## Plasmodium falciparum PF3D7_1110900 ES2 protein, putative

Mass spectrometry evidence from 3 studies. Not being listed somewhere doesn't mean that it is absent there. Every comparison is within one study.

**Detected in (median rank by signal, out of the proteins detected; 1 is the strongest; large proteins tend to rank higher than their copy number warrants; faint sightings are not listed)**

gametocytes | no. 2200 of 4700 (1 study)
cultured cells | no. 2400 of 3800 (2 studies, 2300 to 2500)
asexual blood stage (Plasmodium falciparum with Homo sapiens) | no. 4000 of 5900 (1 study)